**Mus musculus Nell1 (Protein kinase C-binding protein NELL1) [Q2VWQ2]**

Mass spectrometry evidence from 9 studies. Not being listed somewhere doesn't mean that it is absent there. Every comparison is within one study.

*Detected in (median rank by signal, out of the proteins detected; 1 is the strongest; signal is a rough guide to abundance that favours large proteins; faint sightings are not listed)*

• pancreatic islets: #2300 of 7200 (4 studies, 1400 to 2600)
• MIN6 cells: #3700 of 8300 (1 study)
• cortical neurons: #4500 of 8600 (1 study)
• striatum: #5100 of 8800 (1 study)
• thalamus: #5300 of 8800 (1 study)
• primary neurons: #6100 of 9200 (1 study)

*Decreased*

• pancreatic islets of female mice; beta-cell Vps41 knockout vs floxed control: 6.3× (n=3)